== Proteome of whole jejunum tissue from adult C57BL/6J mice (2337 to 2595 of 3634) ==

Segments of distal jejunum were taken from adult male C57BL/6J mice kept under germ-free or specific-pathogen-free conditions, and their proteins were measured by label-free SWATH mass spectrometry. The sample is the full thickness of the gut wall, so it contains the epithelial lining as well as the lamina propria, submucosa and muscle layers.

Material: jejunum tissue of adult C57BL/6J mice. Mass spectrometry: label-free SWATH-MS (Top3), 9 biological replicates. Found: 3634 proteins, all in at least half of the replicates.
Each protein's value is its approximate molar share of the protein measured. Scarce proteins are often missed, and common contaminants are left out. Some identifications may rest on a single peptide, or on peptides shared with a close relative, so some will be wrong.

2337. Exocyst complex component 3 (Exoc3): 68 ppm
2338. Ubiquitin-associated protein 2 (Ubap2): 68 ppm
2339. Ferritin heavy chain (Fth1): 68 ppm
2340. Protein MEMO1 (Memo1): 68 ppm
2341. Ras-related protein Rab-5A (Rab5a): 68 ppm
2342. Large ribosomal subunit protein uL1m (Mrpl1): 68 ppm
2343. Parafibromin (Cdc73): 68 ppm
2344. Protein PRRC2C (Prrc2c): 67 ppm
2345. Holocytochrome c-type synthase (Hccs): 67 ppm
2346. Prolyl 4-hydroxylase subunit alpha-1 (P4ha1): 67 ppm
2347. Mitochondrial carrier homolog 1 (Mtch1): 67 ppm
2348. Endonuclease domain-containing 1 protein (Endod1): 67 ppm
2349. U2 small nuclear ribonucleoprotein B'' (Snrpb2): 67 ppm
2350. 11-beta-hydroxysteroid dehydrogenase type 2 (Hsd11b2): 67 ppm
2351. Brain acid soluble protein 1 (Basp1): 67 ppm
2352. Peroxisomal membrane protein 11B (Pex11b): 67 ppm
2353. Mitochondrial inner membrane protein OXA1L (Oxa1l): 67 ppm
2354. Ubiquitin-conjugating enzyme E2 G2 (Ube2g2): 67 ppm
2355. Delta(24)-sterol reductase (Dhcr24): 67 ppm
2356. Legumain (Lgmn): 67 ppm
2357. Prominin-1 (Prom1): 67 ppm
2358. Small ribosomal subunit protein uS7m (Mrps7): 67 ppm
2359. Tubulin beta-2A chain (Tubb2a): 67 ppm
2360. Gephyrin (Gphn): 67 ppm
2361. WD repeat-containing protein 82 (Wdr82): 67 ppm
2362. Splicing factor 45 (Rbm17): 66 ppm
2363. Magnesium-dependent phosphatase 1 (Mdp1): 66 ppm
2364. Translation machinery-associated protein 7 (Tma7): 66 ppm
2365. Myc box-dependent-interacting protein 1 (Bin1): 66 ppm
2366. Nesprin-1 (Syne1): 66 ppm
2367. Maleylacetoacetate isomerase (Gstz1): 66 ppm
2368. WD repeat-containing protein 5 (Wdr5): 66 ppm
2369. Myosin phosphatase Rho-interacting protein (Mprip): 66 ppm
2370. Cytoskeleton-associated protein 5 (Ckap5): 66 ppm
2371. Basal cell adhesion molecule (Bcam): 66 ppm
2372. Catechol O-methyltransferase domain-containing protein 1 (Comtd1): 66 ppm
2373. DNA polymerase delta catalytic subunit (Pold1): 66 ppm
2374. Probable ATP-dependent RNA helicase DDX27 (Ddx27): 66 ppm
2375. Diphosphomevalonate decarboxylase (Mvd): 66 ppm
2376. Large ribosomal subunit protein mL62 (Mrpl58): 65 ppm
2377. Protein farnesyltransferase/geranylgeranyltransferase type-1 subunit alpha (Fnta): 65 ppm
2378. Lysosomal acid glucosylceramidase (Gba1): 65 ppm
2379. Cleavage stimulation factor subunit 1 (Cstf1): 65 ppm
2380. Neutral amino acid transporter B(0) (Slc1a5): 65 ppm
2381. Small nuclear ribonucleoprotein F (Snrpf): 65 ppm
2382. Leucine zipper protein 1 (Luzp1): 65 ppm
2383. Glucosamine 6-phosphate N-acetyltransferase (Gnpnat1): 65 ppm
2384. FAS-associated factor 1 (Faf1): 65 ppm
2385. Chromobox protein homolog 1 (Cbx1): 65 ppm
2386. Interferon-induced 35 kDa protein homolog (Ifi35): 65 ppm
2387. U2 snRNP-associated SURP motif-containing protein (U2surp): 65 ppm
2388. Drebrin (Dbn1): 65 ppm
2389. Alanyl-tRNA editing protein Aarsd1 (Aarsd1): 65 ppm
2390. Probable aminopeptidase NPEPL1 (Npepl1): 65 ppm
2391. COP9 signalosome complex subunit 7a (Cops7a): 65 ppm
2392. Glutamine synthetase (Glul): 64 ppm
2393. Large ribosomal subunit protein mL64 (Gadd45gip1): 64 ppm
2394. S-adenosylhomocysteine hydrolase-like protein 1 (Ahcyl1): 64 ppm
2395. Large ribosomal subunit protein mL37 (Mrpl37): 64 ppm
2396. Voltage-gated monoatomic cation channel TMEM109 (Tmem109): 64 ppm
2397. RNA 3'-terminal phosphate cyclase (RtcA): 64 ppm
2398. Acyl-coenzyme A thioesterase 9, mitochondrial (Acot9): 64 ppm
2399. Rho-related GTP-binding protein RhoG (Rhog): 64 ppm
2400. GTPase KRas (Kras): 64 ppm
2401. Pre-rRNA-processing protein TSR1 homolog (Tsr1): 64 ppm
2402. Nucleoporin SEH1 (Seh1l): 64 ppm
2403. N-acyl-aromatic-L-amino acid amidohydrolase (carboxylate-forming) (Acy3): 64 ppm
2404. RRP12-like protein (Rrp12): 64 ppm
2405. Kinectin (Ktn1): 63 ppm
2406. GRB10-interacting GYF protein 2 (Gigyf2): 63 ppm
2407. Malonate--CoA ligase ACSF3, mitochondrial (Acsf3): 63 ppm
2408. Ankyrin-3 (Ank3): 63 ppm
2409. Glycogen phosphorylase, muscle form (Pygm): 63 ppm
2410. Small ribosomal subunit protein uS15m (Mrps15): 63 ppm
2411. Large ribosomal subunit protein mL53 (Mrpl53): 63 ppm
2412. Vacuolar protein sorting-associated protein 4A (Vps4a): 63 ppm
2413. BAR/IMD domain-containing adapter protein 2 (Baiap2): 63 ppm
2414. Quinone oxidoreductase-like protein 1 (Cryzl1): 63 ppm
2415. Lysophosphatidylserine lipase ABHD12 (Abhd12): 63 ppm
2416. Uroporphyrinogen decarboxylase (Urod): 63 ppm
2417. Alkyldihydroxyacetonephosphate synthase, peroxisomal (Agps): 63 ppm
2418. Mitochondrial intermembrane space import and assembly protein 40 (Chchd4): 63 ppm
2419. Chloride intracellular channel protein 6 (Clic6): 63 ppm
2420. Ubiquitin-like modifier-activating enzyme 5 (Uba5): 62 ppm
2421. Polyglutamine-binding protein 1 (Pqbp1): 62 ppm
2422. Hepatocyte nuclear factor 4-gamma (Hnf4g): 62 ppm
2423. Phenazine biosynthesis-like domain-containing protein 2 (Pbld2): 62 ppm
2424. Ubiquitin carboxyl-terminal hydrolase 39 (Usp39): 62 ppm
2425. DnaJ homolog subfamily B member 4 (Dnajb4): 62 ppm
2426. Cullin-3 (Cul3): 62 ppm
2427. Serine/threonine-protein phosphatase 2A catalytic subunit alpha isoform (Ppp2ca): 62 ppm
2428. RNA-binding protein with multiple splicing (Rbpms): 62 ppm
2429. Sorting nexin-7 (Snx7): 62 ppm
2430. Unconventional myosin-Ie (Myo1e): 62 ppm
2431. Toll-interacting protein (Tollip): 62 ppm
2432. NADH dehydrogenase [ubiquinone] 1 alpha subcomplex subunit 1 (Ndufa1): 62 ppm
2433. Peptidyl-prolyl cis-trans isomerase FKBP11 (Fkbp11): 62 ppm
2434. COP9 signalosome complex subunit 3 (Cops3): 62 ppm
2435. Scavenger receptor class B member 1 (Scarb1): 62 ppm
2436. Nucleoside diphosphate kinase 3 (Nme3): 62 ppm
2437. Survival of motor neuron-related-splicing factor 30 (Smndc1): 61 ppm
2438. E3 ubiquitin-protein ligase HECTD3 (Hectd3): 61 ppm
2439. Centromere protein P (Cenpp): 61 ppm
2440. Cysteine-rich and transmembrane domain-containing protein 1 (Cystm1): 61 ppm
2441. Kunitz-type protease inhibitor 2 (Spint2): 61 ppm
2442. Charged multivesicular body protein 2a (Chmp2a): 61 ppm
2443. Zinc finger protein ZPR1 (Zpr1): 61 ppm
2444. Sickle tail protein (Skt): 61 ppm
2445. Dolichol-phosphate mannosyltransferase subunit 3 (Dpm3): 61 ppm
2446. Large ribosomal subunit protein uL22m (Mrpl22): 61 ppm
2447. Uridine-cytidine kinase 2 (Uck2): 61 ppm
2448. Protein HGH1 homolog (Hgh1): 61 ppm
2449. N-acetylgalactosamine kinase (Galk2): 61 ppm
2450. Serine/threonine-protein phosphatase 2A 56 kDa regulatory subunit gamma isoform (Ppp2r5c): 61 ppm
2451. Small ribosomal subunit protein uS10m (Mrps10): 61 ppm
2452. Golgin subfamily A member 2 (Golga2): 61 ppm
2453. Phosphatidylinositol transfer protein beta isoform (Pitpnb): 61 ppm
2454. Zinc finger ZZ-type and EF-hand domain-containing protein 1 (Zzef1): 61 ppm
2455. Deaminated glutathione amidase (Nit1): 60 ppm
2456. Zinc finger protein 706 (Znf706): 60 ppm
2457. DNA-directed RNA polymerases I, II, and III subunit RPABC3 (Polr2h): 60 ppm
2458. Synaptosomal-associated protein 23 (Snap23): 60 ppm
2459. Aladin (Aaas): 60 ppm
2460. Pre-mRNA-splicing factor RBM22 (Rbm22): 60 ppm
2461. Proline-, glutamic acid- and leucine-rich protein 1 (Pelp1): 60 ppm
2462. Neudesin (Nenf): 60 ppm
2463. Pseudouridylate synthase 1 homolog (Pus1): 60 ppm
2464. Large ribosomal subunit protein uL4m (Mrpl4): 60 ppm
2465. Membralin (Tmem259): 60 ppm
2466. Tyrosine-protein kinase CSK (Csk): 59 ppm
2467. Ubiquitin domain-containing protein UBFD1 (Ubfd1): 59 ppm
2468. RWD domain-containing protein 1 (Rwdd1): 59 ppm
2469. Filamin-A-interacting protein 1 (Filip1): 59 ppm
2470. UBX domain-containing protein 4 (Ubxn4): 59 ppm
2471. Fructose-bisphosphate aldolase C (Aldoc): 59 ppm
2472. von Willebrand factor A domain-containing protein 1 (Vwa1): 59 ppm
2473. ADP-ribosylation factor-like protein 3 (Arl3): 59 ppm
2474. Immunoglobulin J chain (Jchain): 59 ppm
2475. MICOS complex subunit MIC13 (Micos13): 59 ppm
2476. SWI/SNF-related matrix-associated actin-dependent regulator of chromatin subfamily B member 1 (Smarcb1): 59 ppm
2477. Choline transporter-like protein 1 (Slc44a1): 59 ppm
2478. Replication factor C subunit 3 (Rfc3): 59 ppm
2479. COMM domain-containing protein 3 (Commd3): 59 ppm
2480. Arf-GAP with SH3 domain, ANK repeat and PH domain-containing protein 2 (Asap2): 58 ppm
2481. Lactadherin (Mfge8): 58 ppm
2482. Ribulose-phosphate 3-epimerase (Rpe): 58 ppm
2483. Peptidoglycan recognition protein 1 (Pglyrp1): 58 ppm
2484. Peroxisomal acyl-coenzyme A oxidase 2 (Acox2): 58 ppm
2485. Threonine--tRNA ligase, mitochondrial (Tars2): 58 ppm
2486. Ragulator complex protein LAMTOR5 (Lamtor5): 58 ppm
2487. Integral membrane protein 2B (Itm2b): 58 ppm
2488. Geranylgeranyl transferase type-2 subunit alpha (Rabggta): 58 ppm
2489. Dedicator of cytokinesis protein 1 (Dock1): 58 ppm
2490. Cytochrome P450 2J6 (Cyp2j6): 58 ppm
2491. Protein Niban 1 (Niban1): 57 ppm
2492. Low-density lipoprotein receptor (Ldlr): 57 ppm
2493. Leucine-rich repeat flightless-interacting protein 1 (Lrrfip1): 57 ppm
2494. SHC-transforming protein 1 (Shc1): 57 ppm
2495. 1-acyl-sn-glycerol-3-phosphate acyltransferase alpha (Agpat1): 57 ppm
2496. GTP-binding protein Rheb (Rheb): 57 ppm
2497. V-type proton ATPase subunit C 1 (Atp6v1c1): 57 ppm
2498. Superkiller complex protein 8 (Skic8): 57 ppm
2499. Ribosome biogenesis regulatory protein homolog (Rrs1): 57 ppm
2500. Ribonucleoside-diphosphate reductase subunit M2 (Rrm2): 57 ppm
2501. Ig kappa chain V-II region 26-10 (P01631): 57 ppm
2502. Serine/threonine-protein phosphatase CPPED1 (Cpped1): 57 ppm
2503. SWI/SNF complex subunit SMARCC1 (Smarcc1): 57 ppm
2504. Proteasome assembly chaperone 2 (Psmg2): 57 ppm
2505. Prefoldin subunit 1 (Pfdn1): 57 ppm
2506. Lipolysis-stimulated lipoprotein receptor (Lsr): 57 ppm
2507. Histone-lysine N-methyltransferase 2A (Kmt2a): 57 ppm
2508. Large ribosomal subunit protein uL23m (Mrpl23): 57 ppm
2509. Cytosolic Fe-S cluster assembly factor NUBP2 (Nubp2): 57 ppm
2510. Coiled-coil and C2 domain-containing protein 1B (Cc2d1b): 57 ppm
2511. Protein FAM241B (Fam241b): 56 ppm
2512. NADH dehydrogenase [ubiquinone] flavoprotein 3, mitochondrial (Ndufv3): 56 ppm
2513. Putative phospholipase B-like 2 (Plbd2): 56 ppm
2514. NADH-ubiquinone oxidoreductase chain 3 (mt-Nd3): 56 ppm
2515. Tubulin-specific chaperone C (Tbcc): 56 ppm
2516. Cation-independent mannose-6-phosphate receptor (Igf2r): 56 ppm
2517. Pyrroline-5-carboxylate reductase 2 (Pycr2): 56 ppm
2518. Carboxypeptidase D (Cpd): 56 ppm
2519. Protein FAM3D (Fam3d): 56 ppm
2520. Replication factor C subunit 5 (Rfc5): 56 ppm
2521. [Pyruvate dehydrogenase (acetyl-transferring)] kinase isozyme 3, mitochondrial (Pdk3): 56 ppm
2522. Nucleolar complex protein 2 homolog (Noc2l): 55 ppm
2523. WW domain-binding protein 11 (Wbp11): 55 ppm
2524. AP-1 complex subunit mu-1 (Ap1m1): 55 ppm
2525. DNA-directed RNA polymerases I, II, and III subunit RPABC5 (Polr2l): 55 ppm
2526. Stromal membrane-associated protein 2 (Smap2): 55 ppm
2527. La-related protein 7 (Larp7): 55 ppm
2528. Protein Hook homolog 1 (Hook1): 55 ppm
2529. RNA-binding protein 10 (Rbm10): 55 ppm
2530. Ribosomal biogenesis protein LAS1L (Las1l): 54 ppm
2531. Claudin-15 (Cldn15): 54 ppm
2532. Histone deacetylase complex subunit SAP18 (Sap18): 54 ppm
2533. Stromal membrane-associated protein 1 (Smap1): 54 ppm
2534. CGG triplet repeat-binding protein 1 (Cggbp1): 54 ppm
2535. Pantetheinase (Vnn1): 54 ppm
2536. Protein FAM83H (Fam83h): 54 ppm
2537. Exportin-T (Xpot): 54 ppm
2538. Mini-chromosome maintenance complex-binding protein (Mcmbp): 54 ppm
2539. Optic atrophy 3 protein homolog (Opa3): 54 ppm
2540. Peptidyl-tRNA hydrolase 2, mitochondrial (Ptrh2): 54 ppm
2541. DNA polymerase delta subunit 2 (Pold2): 54 ppm
2542. Protein cornichon homolog 4 (Cnih4): 54 ppm
2543. Neprilysin (Mme): 54 ppm
2544. Protein mono-ADP-ribosyltransferase PARP9 (Parp9): 54 ppm
2545. Cytochrome c oxidase subunit 7B, mitochondrial (Cox7b): 54 ppm
2546. Thymidylate synthase (Tyms): 54 ppm
2547. Apolipoprotein C-III (Apoc3): 54 ppm
2548. Endophilin-A2 (Sh3gl1): 54 ppm
2549. Mevalonate kinase (Mvk): 54 ppm
2550. Serine palmitoyltransferase 1 (Sptlc1): 53 ppm
2551. ATP-dependent 6-phosphofructokinase, muscle type (Pfkm): 53 ppm
2552. Breast cancer anti-estrogen resistance protein 1 (Bcar1): 53 ppm
2553. Tubulin polymerization-promoting protein (Tppp): 53 ppm
2554. Signal transducing adapter molecule 1 (Stam): 53 ppm
2555. [Pyruvate dehydrogenase (acetyl-transferring)] kinase isozyme 1, mitochondrial (Pdk1): 53 ppm
2556. Ubiquitin-protein ligase E3A (Ube3a): 53 ppm
2557. Threonine--tRNA ligase 2, cytoplasmic (Tars3): 53 ppm
2558. Tyrosine-protein kinase BAZ1B (Baz1b): 53 ppm
2559. Radixin (Rdx): 53 ppm
2560. Platelet-activating factor acetylhydrolase 2, cytoplasmic (Pafah2): 53 ppm
2561. Cyclin-dependent kinase 4 (Cdk4): 53 ppm
2562. Insulin-like growth factor 2 mRNA-binding protein 1 (Igf2bp1): 53 ppm
2563. Charged multivesicular body protein 2b (Chmp2b): 53 ppm
2564. Iron-sulfur cluster assembly 2 homolog, mitochondrial (Isca2): 53 ppm
2565. Calcium homeostasis endoplasmic reticulum protein (Cherp): 53 ppm
2566. Transmembrane emp24 domain-containing protein 4 (Tmed4): 53 ppm
2567. tRNA (guanine(6)-N(2))-methyltransferase THUMP3 (Thumpd3): 53 ppm
2568. UPF0696 protein C11orf68 homolog (Bles03): 52 ppm
2569. Histone acetyltransferase type B catalytic subunit (Hat1): 52 ppm
2570. Guanine nucleotide exchange factor MSS4 (Rabif): 52 ppm
2571. Nuclear pore complex protein Nup54 (Nup54): 52 ppm
2572. Transmembrane protein 14C (Tmem14c): 52 ppm
2573. Ferrochelatase, mitochondrial (Fech): 52 ppm
2574. Dr1-associated corepressor (Drap1): 52 ppm
2575. Flotillin-1 (Flot1): 52 ppm
2576. Cysteine and glycine-rich protein 2 (Csrp2): 52 ppm
2577. Deoxynucleotidyltransferase terminal-interacting protein 2 (Dnttip2): 52 ppm
2578. Proteasomal ubiquitin receptor ADRM1 (Adrm1): 52 ppm
2579. U3 small nucleolar RNA-associated protein 18 homolog (Utp18): 52 ppm
2580. Histone H1.2 (H1-2): 52 ppm
2581. Apolipoprotein C-I (Apoc1): 52 ppm
2582. Sodium/potassium-transporting ATPase subunit alpha-2 (Atp1a2): 52 ppm
2583. Chloride anion exchanger (Slc26a3): 52 ppm
2584. ADP-ribose glycohydrolase MACROD1 (Macrod1): 51 ppm
2585. NHL repeat-containing protein 2 (Nhlrc2): 51 ppm
2586. Beta-centractin (Actr1b): 51 ppm
2587. Ribosomal RNA small subunit methyltransferase NEP1 (Emg1): 51 ppm
2588. Inactive hydroxysteroid dehydrogenase-like protein 1 (Hsdl1): 51 ppm
2589. Small ribosomal subunit protein bS16m (Mrps16): 51 ppm
2590. Ensconsin (Map7): 51 ppm
2591. Regenerating islet-derived protein 3-gamma (Reg3g): 51 ppm
2592. Nuclear pore complex protein Nup85 (Nup85): 51 ppm
2593. Solute carrier family 2, facilitated glucose transporter member 1 (Slc2a1): 51 ppm
2594. Serine/threonine-protein kinase TAO3 (Taok3): 50 ppm
2595. Pumilio homolog 2 (Pum2): 50 ppm